Oryza sativa Os02g0697300 protein (Os02g0697300) [B9F1Y3]

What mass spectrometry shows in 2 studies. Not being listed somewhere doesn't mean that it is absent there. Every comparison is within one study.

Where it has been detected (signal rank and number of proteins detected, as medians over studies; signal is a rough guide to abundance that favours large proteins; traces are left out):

* leaf [rank 910 of 7700 (2 studies, 900 to 920)]
* seed [rank 1800 of 6000 (1 study)]

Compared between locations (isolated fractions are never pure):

* Oryza sativa; seed vs leaf: 2.1-fold lower (n=3)